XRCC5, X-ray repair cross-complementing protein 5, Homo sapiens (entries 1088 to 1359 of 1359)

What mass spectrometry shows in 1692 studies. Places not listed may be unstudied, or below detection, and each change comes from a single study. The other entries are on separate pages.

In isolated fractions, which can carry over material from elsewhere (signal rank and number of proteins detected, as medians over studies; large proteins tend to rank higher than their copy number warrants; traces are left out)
* myoblasts, membranes	rank 320 of 3000 (1 study)
* HEK293 cells, polysome fractions 11-20	rank 280 of 2300 (1 study)
* RS4;11 cells, cell surface	rank 300 of 2600 (1 study)
* brain microvascular endothelial cells, extracellular vesicles (Homo sapiens with Escherichia coli)	rank 200 of 1200 (1 study)
* Huh7 cells, culture medium	rank 220 of 1400 (1 study)
* stomach, ultrafiltrate below 10 kDa	rank 240 of 1700 (1 study)
* fibroblasts, cytosol (Homo sapiens with Murine respirovirus)	rank 460 of 5900 (1 study)
* retina, extracellular vesicles	rank 210 of 1300 (1 study)
* HBEC34-KT cells, culture medium	rank 220 of 1400 (1 study)
* umbilical vein endothelial cells, mitochondria (Homo sapiens with Acinetobacter baumannii)	rank 300 of 2600 (1 study)
* PANC-1 cells, culture medium	rank 280 of 2200 (2 studies, 240 to 330)
* umbilical vein endothelial cells, mitochondria	rank 330 of 2900 (1 study)
* induced pluripotent stem cells, culture medium	rank 240 of 1600 (1 study)
* lung fibroblasts, extracellular matrix	rank 180 of 850 (1 study)
* U2OS cells, mitochondria-enriched membranes	rank 390 of 3900 (1 study)
* PANC-1 cells, extracellular vesicles	rank 320 of 2500 (1 study)
* UM-UC-3 cells, extracellular matrix	rank 160 of 650 (1 study)
* activated naive B cells, cytoplasm	rank 160 of 560 (1 study)
* THP-1 macrophages, culture medium	rank 190 of 820 (2 studies, 82 to 300)
* SEM cells, cell surface	rank 320 of 2400 (1 study)
* 16HBE14o- cells, microvesicles	rank 410 of 3800 (1 study)
* lung, soluble fraction	rank 320 of 2300 (1 study)
* EBV B lymphoblastoid cells, cell surface	rank 350 of 2700 (1 study)
* myotubes, culture medium	rank 340 of 2500 (1 study)
* SK-N-AS cells, plasma membrane	rank 450 of 4400 (1 study)
* Man-13 embryonic stem cells, culture medium	rank 330 of 2300 (1 study)
* TOM-1 cells, cell surface	rank 330 of 2300 (1 study)
* SW1573 cells, culture medium	rank 220 of 970 (1 study)
* CD8+ T cells, extracellular vesicles	rank 170 of 580 (1 study)
* CD4+ T cells, extracellular vesicles	rank 220 of 1000 (1 study)
* angular gyrus, sarkosyl-insoluble fraction	rank 610 of 7500 (1 study)
* neuroblastoma xenograft, plasma membrane	rank 460 of 4300 (1 study)
* HCC4006 cells, culture medium	rank 210 of 850 (1 study)
* AGS cells, extracellular vesicles (Homo sapiens with Helicobacter pylori)	rank 280 of 1600 (1 study)
* HEK293 cells, exported nanoparticle-condensate complexes	rank 360 of 2500 (1 study)
* HS-5 cells, culture medium	rank 310 of 1900 (1 study)
* circulating angiogenic cells, culture medium	rank 240 of 1100 (1 study)
* AsPC-1 cells, culture medium	rank 270 of 1300 (1 study)
* ARH-77 cells, cell surface	rank 360 of 2500 (1 study)
* JEG-3 cells, extracellular vesicles	rank 300 of 1600 (1 study)
* L363 cells, cell surface	rank 410 of 3000 (1 study)
* endothelial cells, extracellular vesicles	rank 250 of 1100 (1 study)
* H3255 cells, culture medium	rank 220 of 840 (1 study)
* RPE-1 cells, cell-derived extracellular matrix	rank 260 of 1200 (1 study)
* 16HBE14o- cells, extracellular vesicles	rank 220 of 830 (1 study)
* iPSC-derived astrocytes, culture medium	rank 430 of 3100 (1 study)
* MDA-MB-231 cells, cytosol	rank 500 of 4200 (1 study)
* HAP1 cells, mitochondria	rank 400 of 2700 (1 study)
* spinal microtissues, culture medium	rank 220 of 830 (1 study)
* plasma cells, cell surface	rank 460 of 3500 (1 study)
* HUVEC, culture medium	rank 430 of 3100 (1 study)
* JEG-3 cells, extracellular vesicles (Homo sapiens with Zika virus)	rank 320 of 1600 (1 study)
* pancreatic ductal adenocarcinoma cells, secretome	rank 440 of 3100 (1 study)
* A549 cells, culture medium	rank 420 of 2900 (2 studies, 220 to 620)
* SH-SY5Y cells, extracellular neuromelanin-like granules	rank 340 of 1900 (1 study)
* SK-N-BE(2)-C cells, plasma membrane	rank 550 of 4900 (1 study)
* Caco-2 cells, extracellular vesicles	rank 320 of 1700 (1 study)
* H2228 cells, culture medium	rank 290 of 1300 (1 study)
* MDA-MB-468 cells, culture medium	rank 390 of 2400 (1 study)
* HEK293F cells, microsomes	rank 480 of 3500 (1 study)
* neuroblastoma tumoroids, culture medium	rank 290 of 1200 (1 study)
* placenta, extracellular matrix	rank 270 of 1100 (1 study)
* nasal epithelial cells, mucus	rank 520 of 4000 (1 study)
* MRC-5 cells, membranes	rank 440 of 2800 (1 study)
* MCF7 cells, nucleus	rank 260 of 980 (1 study)
* SW480 cells, culture medium	rank 500 of 3700 (2 studies, 140 to 860)
* bronchial epithelial cells, mucus	rank 530 of 4000 (1 study)
* neutrophils, cytosol	rank 330 of 1500 (1 study)
* A431 cells, culture medium	rank 290 of 1100 (1 study)
* THP-1 cells, culture medium	rank 380 of 2000 (1 study)
* T128 cells, cell surface	rank 460 of 2800 (1 study)
* MIA PaCa-2 cells, culture medium	rank 450 of 2600 (2 studies, 380 to 510)
* foreskin fibroblasts, cytoplasm	rank 680 of 5900 (1 study)
* HEK293 cells, polysome fractions 9-10	rank 480 of 2900 (1 study)
* LS1034 cells, culture medium	rank 680 of 5700 (1 study)
* SK-OV-3 cells, extracellular vesicles	rank 310 of 1200 (1 study)
* endometrial tumor, extracellular vesicles	rank 270 of 900 (1 study)
* dental pulp stem cells, culture medium	rank 440 of 2300 (1 study)
* glomerulus, extracellular matrix-enriched fraction	rank 300 of 1100 (1 study)
* Kelly cells, plasma membrane	rank 530 of 3400 (1 study)
* SH-SY5Y cells, plasma membrane	rank 620 of 4600 (1 study)
* BxPC-3 cells, culture medium	rank 470 of 2600 (1 study)
* foreskin fibroblasts, nucleus	rank 620 of 4500 (1 study)
* liver, low-speed pellet	rank 560 of 3600 (1 study)
* K562 cells, lysosomes	rank 570 of 3700 (1 study)
* HaCaT cells, culture medium	rank 320 of 1100 (1 study)
* NLF cells, plasma membrane	rank 620 of 4300 (1 study)
* KU812 cells, RNA-binding proteome	rank 360 of 1400 (1 study)
* breast adipose tissue, extracellular vesicles	rank 460 of 2300 (1 study)
* appendix, lysosome-enriched fraction	rank 440 of 2100 (1 study)
* BJ fibroblasts, protein aggregates	rank 380 of 1500 (1 study)
* MOLM-14 cells, extracellular vesicles	rank 520 of 2800 (1 study)
* PLB-985 cells, extracellular vesicles	rank 390 of 1500 (1 study)
* IMR-5 cells, plasma membrane	rank 670 of 4500 (1 study)
* RPMI 8226 cells, cell surface	rank 540 of 2900 (2 studies, 390 to 690)
* breast fibroblasts, extracellular vesicles	rank 340 of 1100 (1 study)
* hippocampus, RIPA buffer extract	rank 650 of 4200 (1 study)
* HL-60 cells, SMA-resistant membranes	rank 380 of 1400 (1 study)
* aorta, anion exchange late peak	rank 410 of 1700 (1 study)
* fibroblasts, culture medium	rank 430 of 1700 (1 study)
* trophectoderm stem cells, nanovesicles	rank 470 of 2100 (1 study)
* PLB-985 cells, extracellular vesicles (Homo sapiens with Aspergillus fumigatus)	rank 410 of 1500 (1 study)
* HEK293 cells, mitochondria	rank 680 of 4200 (5 studies, 360 to 1700)
* KE-37 cells, centrosomes	rank 590 of 3000 (1 study)
* HF-TERT fibroblasts, cell surface (Homo sapiens with human cytomegalovirus)	rank 450 of 1700 (1 study)
* stem cells from human exfoliated deciduous teeth, culture medium	rank 510 of 2100 (1 study)
* spinal cord, synaptoneurosomes	rank 840 of 5500 (1 study)
* ASC52telo cells, extracellular vesicles	rank 710 of 3700 (1 study)
* apoptotic bodies, extracellular vesicles	rank 550 of 2200 (1 study)
* U2OS cells, mitochondrial membranes	rank 720 of 3600 (1 study)
* liver, microsomes	rank 750 of 3800 (1 study)
* A549 cells, early endosomes (Homo sapiens with Influenza A virus)	rank 1100 of 7400 (1 study)
* lung, extracellular vesicles	rank 530 of 1800 (1 study)
* K562 cells, lysosomal insoluble fraction	rank 750 of 3600 (1 study)
* aorta, whole extract	rank 580 of 2000 (1 study)
* iPSC-derived astrocytes, extracellular vesicles (Homo sapiens with JC polyomavirus)	rank 800 of 3600 (1 study)
* HEK293T cells, lysosomes	rank 710 of 2700 (1 study)
* HEK293T cells, mitochondria	rank 730 of 2900 (1 study)
* ascites, extracellular vesicles	rank 760 of 2900 (1 study)
* cerebral cortex, synaptoneurosomes	rank 1000 of 5400 (1 study)
* MDA-MB-231 cells, membranes	rank 980 of 4300 (1 study)
* vascular smooth muscle cells, extracellular vesicles	rank 930 of 3900 (1 study)
* 16HBE14o- cells, microvesicles (Homo sapiens with Mycobacteroides abscessus)	rank 1100 of 4500 (1 study)
* induced pluripotent stem cells, mitochondria-enriched membranes	rank 940 of 3300 (1 study)
* colorectal cancer organoids, culture medium	rank 1100 of 3700 (1 study)
* A549 cells, late endosomes (Homo sapiens with Influenza A virus)	rank 1600 of 7200 (1 study)

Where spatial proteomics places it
* nucleus	U2OS cells, NCI-H1568 cells, NCI-H1975 cells, NCI-H2009 cells, NCI-H727 cells, MRC-5 cells, SGBS preadipocytes, THP-1 cells, iNeurons, HCT116 cells, CFBE41o- cells

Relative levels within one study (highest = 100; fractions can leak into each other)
* hCMEC/D3 cells crude membranes 100, hCMEC/D3 cells plasma membrane 70, HBMEC/ciB cells crude membranes 57, HBMEC/ciB cells plasma membrane 40
* induced pluripotent stem cells 100, RKO cells 93, HT-29 cells 55
* THP-1 cells 100, SIG-M5 cells 87, HEL92.1.7 cells 84, MV4-11 cells 83, down to ME-1 cells 47
* fractions of trophectoderm stem cells: whole 100, nanovesicles 24, extracellular vesicles 1
* Jurkat cells 100, HEK293T cells 60, CAL-33 cells 55, SK-N-AS cells 44
* stromal vascular fraction 100, white adipose tissue 46, adipocytes 28
* H929 cells extracellular vesicles 100, MM.1S cells extracellular vesicles 39, U266 cells extracellular vesicles 36
* Panc 10.05 cells 100, AsPC-1 cells 81, HPAC cells 67, SW1990 cells 64, down to MIA PaCa-2 cells 42
* PANC-1 cells 100, PANC-1 and stellate cell co-culture 85, pancreatic stellate cells 13
* PANC-1 cells 100, PANC-1 and stellate cell co-culture 94, pancreatic stellate cells 46
* gastric tumor tissue immune cells 100, gastric tumor tissue 66, gastric tumor stroma 38
* fractions of neural stem cells: nucleus 100, whole 34, cytosol 32
* fractions of HEK293T cells: microsomes 100, whole 96, REEP5-positive ER membrane vesicles 55
* fractions of MDA-MB-231 cells: small extracellular vesicles 100, blebbisomes 48, motile vesicles 25, large extracellular vesicles 24

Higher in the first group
* PeS-9 (4 µM, 48 h) vs DMSO vehicle [human 22Rv1 prostate cancer cells]: 1.7-fold (n=3)
* eosinophilic esophagitis vs healthy control [esophageal epithelial biopsies from adults]: 2.1-fold (n=10)
* heat shock vs control [crude chromatin fraction of human HEK293 cells]: 2.4-fold (n=3)
* heat shock followed by recovery vs control [crude chromatin fraction of human HEK293 cells]: 2-fold (n=3)
* MG132 vs DMSO in cysteine-free medium [human HEK293T cells]: 1.7-fold (n=4)
* iPSC 201B7 vs parental dermal fibroblasts [human induced pluripotent stem cells 201B7 vs human dermal fibroblasts HDF1388 in culture]: 2.3-fold (n=3)
* JC polyomavirus infection (day 14) vs mock infection [small extracellular vesicles from the supernatant of human iPSC-derived astrocytes]: 3.2-fold (n=4)
* JC polyomavirus infection (day 21) vs mock infection [small extracellular vesicles from the supernatant of human iPSC-derived astrocytes]: 3.9-fold (n=4)
* JC polyomavirus infection (day 28) vs mock infection [small extracellular vesicles from the supernatant of human iPSC-derived astrocytes]: 31-fold (n=4)
* TNFα and IL-1β stimulation (14 days) vs unstimulated [small extracellular vesicles from the supernatant of human iPSC-derived astrocytes]: 2.5-fold (n=5)
* polyomavirus BK nephropathy vs stable graft function control [formalin-fixed paraffin-embedded kidney transplant biopsies from patients]: 17-fold (n=5, technical repeats)
* hepatocellular carcinoma tumor vs adjacent non-tumor tissue [liver tissue from patients with hepatocellular carcinoma]: 1.7-fold (n=124)
* lymphocyte-rich hepatocellular carcinoma vs adjacent normal tissue [formalin-fixed paraffin-embedded liver tissue from patients with hepatocellular carcinoma]: 1.9-fold (n=13)
* severe alcohol-related hepatitis vs healthy liver [RIPA-soluble protein fraction of human liver tissue]: 1.8-fold (n=11)
* alcohol-related cirrhosis vs healthy liver [RIPA-soluble protein fraction of human liver tissue]: 1.6-fold (n=11)
* LNCaP prostate cancer cells vs benign RWPE-1 cells, both in MEM [human LNCaP prostate cancer cells vs human RWPE-1 benign prostate epithelial cells]: 1.5-fold (n=3)
* lung adenocarcinoma vs matched adjacent normal lung [surgically resected lung tissue from lung adenocarcinoma patients]: 2-fold (n=22)
* 5 uM brequinar (7 days) vs DMSO [human PaTu-8902 pancreatic cancer cells]: 1.4-fold (n=3)
* prostate cancer (all five grades pooled) vs benign prostatic hyperplasia [prostate tissue from men after radical prostatectomy]: 1.6-fold (n=5)
* synovial sarcoma vs undifferentiated pleomorphic sarcoma [formalin-fixed paraffin-embedded soft tissue sarcoma tumours from patients]: 1.9-fold (n=8)
* Pladienolide B (1.5 nM, 48 h) vs untreated [human SW620 colorectal adenocarcinoma cells]: 1.3-fold (n=3)
* TNF plus cycloheximide (24 h) vs before treatment [culture supernatant of human THP-1 cells]: 1.6-fold (n=4)
* TNF plus Smac mimetic plus IDN-6556 (7 h) vs untreated [culture supernatant of human U937 cells]: 1.6-fold (n=4)
* reconditioning with whole blood vs decellularized [tissue-engineered human veins]: 2.1-fold (n=15)

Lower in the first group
* dBET6-resistant vs parental [human A1847 ovarian cancer cells]: 2.5-fold (n=4)
* thalidomide-degrader-resistant vs parental [human A1847 ovarian cancer cells]: 2.3-fold (n=4)
* EBV infection (4 days) vs uninfected [primary B cells isolated from human peripheral blood and cultured]: 1.5-fold (n=3)
* EBV infection (7 days) vs uninfected [primary B cells isolated from human peripheral blood and cultured]: 1.6-fold (n=3)
* EBV infection (14 days) vs uninfected [primary B cells isolated from human peripheral blood and cultured]: 1.7-fold (n=3)
* EBV infection (28 days) vs uninfected [primary B cells isolated from human peripheral blood and cultured]: 1.7-fold (n=3)
* COVID-19 patients vs healthy controls [high-abundance-protein-depleted serum from adult humans]: 1.4-fold (n=7)
* adipogenic differentiation (14 days) vs undifferentiated [human bone marrow-derived mesenchymal stromal cells expanded in culture]: 2-fold (n=5)
* c9+FTLD-TDP vs healthy control [brain tissue from human donors]: 2-fold (n=10)
* cortical organoids (BrainPhys medium) vs undifferentiated iPSCs [10-week cortical organoids differentiated from human induced pluripotent stem cells vs human induced pluripotent stem cells (UCLiOO017-A-1 line)]: 1.5-fold (n=3)
* STM METTL3 inhibitor vs DMSO [cultured human cells]: 1.4-fold (n=4)
* 120 days of differentiation vs undifferentiated stem cells [human neocortex-derived neuroepithelial stem cell cultures]: 1.5-fold (n=2)
* Alzheimer's disease (Braak 4-6) vs non-demented controls (Braak 0-3) [frontal cortex tissue homogenates from human donors]: 2.3-fold (n=30)
* cerebral amyloid angiopathy vs non-demented controls (Braak 0-3) [frontal cortex tissue homogenates from human donors]: 2.7-fold (n=5)
* HSV-1 infection 36 h vs 0 h [human gingival fibroblasts cultured in vitro]: 2.1-fold (n=3)
* HSV-1 infection 48 h vs 0 h [human gingival fibroblasts cultured in vitro]: 2.2-fold (n=3)
* HSV-1 infection 72 h vs 0 h [human gingival fibroblasts cultured in vitro]: 2-fold (n=3)
* day 12 of hepatogenic differentiation vs day 0 undifferentiated [human induced pluripotent stem cells undergoing hepatogenic differentiation]: 2-fold (n=4)
* day 12 of HC3X differentiation vs day 0 undifferentiated [human induced pluripotent stem cells undergoing hepatogenic differentiation]: 2.3-fold (n=4)
* day 20 of HC3X differentiation vs day 0 undifferentiated [human induced pluripotent stem cells undergoing hepatogenic differentiation]: 2.3-fold (n=4)
* 50 µM mitragynine (24 h) vs DMSO vehicle [human HT-29 colorectal adenocarcinoma cells]: 1.6-fold (n=5)
* ionizing radiation-induced senescence vs proliferating cells [human hTERT RPE-1 retinal pigment epithelial cells]: 3-fold (n=4)
* Ngn2-induced neurons (18 days) vs hiPSCs [human hiPSC-derived Ngn2-induced neurons vs human hiPSCs]: 2.4-fold (n=2)
* day 6 vs day 0 of neuronal differentiation [H9 human embryonic stem cells differentiating into induced neurons by NGN2 induction]: 1.3-fold (n=2)
* 9 days of differentiation vs undifferentiated iPSCs [human iPSC-derived NGN2-induced glial-free excitatory neurons (igNeurons) differentiated from iPSCs]: 2.1-fold (n=3)
* day 40 neurons vs undifferentiated iPSCs [human iPSC-derived NGN2-induced glial-free excitatory neurons (igNeurons) differentiated from iPSCs]: 3.8-fold (n=3)
* day 14 of neuronal induction vs undifferentiated iPSCs [human iPSC-derived cells carrying doxycycline-inducible NGN2, cultured feeder-free]: 1.8-fold (n=3)
* day 60 vs day 5 of maturation, wild type [human iPSC-derived cardiomyocytes]: 2.6-fold (n=3)
* day 60 vs day 5 of maturation, cTnC D65A mutant [human iPSC-derived cardiomyocytes]: 1.9-fold (n=3)
* iPSC-derived endothelial cells (day 21) vs undifferentiated iPSCs [human iPSC-derived endothelial cells vs human induced pluripotent stem cells]: 1.7-fold (n=3)
* day 21 of neuronal differentiation vs undifferentiated iPSCs [human KOLF2.1J iPSCs differentiated into neurons in culture]: 1.5-fold (n=5)
* day 28 of neuronal differentiation vs undifferentiated iPSCs [human KOLF2.1J iPSCs differentiated into neurons in culture]: 1.7-fold (n=5)
* day 5 vs day 3 of doxycycline-induced NGN3 differentiation [human NGN3-inducible iPSC-derived neurons (NGN3m line) differentiated in culture]: 1.6-fold (n=3)
* day 4 of differentiation vs day 0 iPSCs [human Ff-I01 iPSCs differentiated into hepatocyte-like cells in 2D culture]: 1.4-fold (n=2)
* day 7 of differentiation vs day 0 iPSCs [human Ff-I01 iPSCs differentiated into hepatocyte-like cells in 2D culture]: 1.4-fold (n=3)
* day 9 of differentiation vs day 0 iPSCs [human Ff-I01 iPSCs differentiated into hepatocyte-like cells in 2D culture]: 1.5-fold (n=3)
* day 11 of differentiation vs day 0 iPSCs [human Ff-I01 iPSCs differentiated into hepatocyte-like cells in 2D culture]: 1.5-fold (n=3); this study has 3 more such comparisons
* chronic BRAF-inhibitor resistant vs parental, both DMSO-treated [human K029A melanoma cells]: 1.4-fold (n=3)
* heat shock (0 h recovery) vs mock shock [NP-40-soluble proteins of human K562 cells]: 1.7-fold (n=3)
* heat shock (1 h recovery) vs mock shock [NP-40-soluble proteins of human K562 cells]: 1.6-fold (n=3)
* heat shock (2 h recovery) vs mock shock [NP-40-soluble proteins of human K562 cells]: 1.7-fold (n=3)
* heat shock (3 h recovery) vs mock shock [NP-40-soluble proteins of human K562 cells]: 1.6-fold (n=3)
* ATP6V1E1 knockdown vs non-targeting control [lysosomes isolated by Lyso-IP from human K562 CRISPRi cells (total lysosomal extract)]: 1.7-fold (n=3)
* chromophobe renal cell carcinoma tumour vs adjacent healthy kidney tissue [adjacent non-tumour kidney tissue from patients with chromophobe renal cell carcinoma]: 1.6-fold (n=10)
* differentiation day 3 (72 h) vs proliferating myoblasts (day -1) [immortalized human KM155C25 skeletal muscle satellite cells]: 1.6-fold (n=3)
* differentiation day 4 (96 h) vs proliferating myoblasts (day -1) [immortalized human KM155C25 skeletal muscle satellite cells]: 2-fold (n=3)
* M1 macrophages vs monocytes [monocyte-derived myeloid cells from healthy human blood donors vs monocytes from healthy human blood donors]: 2-fold (n=3)
* M2 macrophages vs monocytes [monocyte-derived myeloid cells from healthy human blood donors vs monocytes from healthy human blood donors]: 2.1-fold (n=3)
* palbociclib (7 days) vs DMSO, in serum-containing medium [human MDA-MB-231 breast cancer cells]: 1.9-fold (n=2)
* palbociclib (7 days) vs DMSO, serum-free medium for the last 24 h [human MDA-MB-231 breast cancer cells]: 1.6-fold (n=3)
* MDA-MB-231 triple-negative breast cancer cells vs non-tumorigenic MCF-10A cells [human MDA-MB-231 breast cancer cells vs human MCF-10A breast epithelial cells]: 1.5-fold (n=9)
* formalin-fixed paraffin-embedded vs fresh frozen preservation [WHO grade I meningioma tumour tissue from patients]: 3.2-fold (n=8)
* CREB knockdown vs control [human neuroblastoma cells]: 2.1-fold (n=3)
* day 8 vs day 0 of neuronal induction, 2D culture [human ReNcell neural stem cells differentiated into neurons]: 1.3-fold (n=2)
* day 18 vs day 0 of neuronal induction, 2D culture [human ReNcell neural stem cells differentiated into neurons]: 1.6-fold (n=2)
* day 8 vs day 0 of neuronal induction, 3D culture [human ReNcell neural stem cells differentiated into neurons]: 1.4-fold (n=2)
* day 18 vs day 0 of neuronal induction, 3D culture [human ReNcell neural stem cells differentiated into neurons]: 1.5-fold (n=2)
* palbociclib 6 days vs 2 days [human RPE1 cells arrested in G1 with palbociclib]: 1.4-fold (n=3)
* oxaliplatin vs untreated, both with scramble siRNA [human SW620 colorectal cancer cells]: 1.7-fold (n=3)
* oxaliplatin vs untreated, both with OGT knockdown [human SW620 colorectal cancer cells]: 1.5-fold (n=3)
* TNF plus cycloheximide (4 h) vs before treatment [culture supernatant of human THP-1 cells]: 1.5-fold (n=4)
* doxycycline withdrawal for 6 days vs doxycycline maintained for 6 days [human TREx-293 cells with conditional Ku70 knockout (endogenous Ku70 knocked out, Ku70-HA expressed under doxycycline control)]: 5.1-fold (n=3)
* doxycycline withdrawal for 7 days vs doxycycline maintained for 7 days [human TREx-293 cells with conditional Ku70 knockout (endogenous Ku70 knocked out, Ku70-HA expressed under doxycycline control)]: 8-fold (n=3)
* squamous cell carcinoma vs basal cell carcinoma [tumour interstitial fluid from human skin tumour biopsies]: 3.1-fold (n=7)
* DON plus prostratin vs untreated [human U1 promonocytic cells latently infected with HIV-1]: 1.3-fold (n=3)
* aging vs control [human WI-38 fibroblast cells]: 2.1-fold

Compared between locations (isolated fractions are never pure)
* embryonal carcinoma cells vs foreskin fibroblasts [Homo sapiens]: 1.6-fold higher (n=3)
* late vs early endosomes, infected without amphotericin B [Homo sapiens A549 cells]: 1.7-fold lower (n=3)
* adipocyte-fraction EVs vs stromal vascular fraction EVs [Homo sapiens extracellular vesicles]: 2.5-fold lower (n=11)
* primary adipocytes vs stromal vascular fraction [Homo sapiens]: 3.6-fold lower (n=7)
* EV-rich SEC fraction vs bulk protein SEC fraction [Homo sapiens ascites]: 8.2-fold higher (n=12)
* blood outgrowth endothelial cells vs umbilical vein endothelial cells, both untreated [Homo sapiens]: 1.7-fold lower (n=3)
* nucleus vs cytosol, resting cells [Homo sapiens CD4+ T cells]: 1.5-fold higher (n=3)
* nucleus vs cytoplasm in mock-infected cells [Homo sapiens cultured cells]: 2.9-fold higher (n=4)
* exomeres vs extracellular vesicle pellet, 3D culture [conditioned medium of human DiFi colorectal cancer cells]: 2.1-fold higher (n=3)
* embryonic stem cells vs foreskin fibroblasts [Homo sapiens]: 2-fold higher (n=3)
* epithelium overlying fibroblastic foci vs IPF alveoli [laser-capture microdissected formalin-fixed lung tissue from humans]: 1.6-fold higher (n=11)
* fibroblastic foci vs IPF alveoli [laser-capture microdissected formalin-fixed lung tissue from humans]: 1.6-fold higher (n=12)
* foreskin fibroblasts vs H9 embryonic stem cells [Homo sapiens]: 1.5-fold lower (n=3)
* foreskin fibroblasts vs HS980 embryonic stem cells [Homo sapiens]: 1.4-fold lower (n=3)
* tumor cell regions vs cancer-associated fibroblast regions [Homo sapiens]: 1.6-fold higher (n=3)
* HBMEC/ciB vs hCMEC/D3 plasma membrane [Homo sapiens plasma membrane]: 1.7-fold lower (n=3)
* nuclear fraction vs cytoplasmic fraction [Homo sapiens HEK293F cells]: 1.7-fold higher (n=4)
* HT-29 cells vs iPSCs [Homo sapiens]: 1.7-fold lower (n=3)
* HUVECs vs iPSCs [Homo sapiens]: 2-fold lower (n=3)
* neurites vs somata, wild-type ZNF804A [Homo sapiens iPSC-derived cortical neurons]: 1.6-fold lower (n=5)
* CD44-negative GLAST-negative oligodendrocyte-like cells vs CD44-positive GLAST-positive astrocyte-like cells [sorted cells of the IDH1-mutant astrocytoma-derived line LGG275 after growth factor withdrawal]: 1.7-fold higher (n=3)
* liver sinusoidal endothelial cells vs hepatocytes [Homo sapiens]: 1.8-fold higher (n=3)
* low-density vs normal-density neutrophils, both from G-CSF-treated donors [Homo sapiens]: 1.6-fold higher (n=6)
* MoVes vs small EVs [extracellular vesicles from human MDA-MB-231 breast cancer cells]: 3.8-fold lower (n=3)
* monocytes vs CD8+ T cells [Homo sapiens]: 1.9-fold lower (n=4)
* nucleus vs whole cell input [human neural stem cells]: 2.7-fold higher (n=4)
* nucleus vs cytosol [human neural stem cells]: 2.9-fold higher (n=4)
* stroma vs tumor epithelium [Homo sapiens]: 1.7-fold lower (n=15)
* PC3 vs 22RV1 cells, both vehicle controls in full medium [Homo sapiens]: 1.8-fold higher (n=2)
* skull vs pelvis [Homo sapiens]: 1.6-fold lower (n=15)
* tumor cell compartment vs stroma compartment, primary tumor [Homo sapiens]: 2.6-fold higher (n=12)
* small extracellular vesicles vs cell lysate [human SW480 colorectal cancer cells]: 200-fold lower (n=3)
* large extracellular vesicles vs cell lysate [human SW480 colorectal cancer cells]: 92-fold lower (n=3)
* small membrane-bound remnants vs cell lysate [human SW480 colorectal cancer cells]: 2-fold lower (n=3)
* small extracellular vesicles vs cell lysate [human SW620 colorectal cancer cells]: 190-fold lower (n=3)
* large extracellular vesicles vs cell lysate [human SW620 colorectal cancer cells]: 230-fold lower (n=3)
* small membrane-bound remnants vs cell lysate [human SW620 colorectal cancer cells]: 4.4-fold lower (n=3)
* extruded nanovesicles vs whole cell lysate [Homo sapiens trophectoderm stem cells]: 4.7-fold lower (n=5)
* extracellular vesicles vs whole cell lysate [Homo sapiens trophectoderm stem cells]: 82-fold lower (n=6)
* whole adipose tissue vs stromal vascular fraction [Homo sapiens]: 2.1-fold lower (n=7)

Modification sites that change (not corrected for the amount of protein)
* K565 acetylation (P13010): MS-275 (3 µM, 24 h) vs untreated [human HAP1 cells]: 1.4-fold lower (n=3)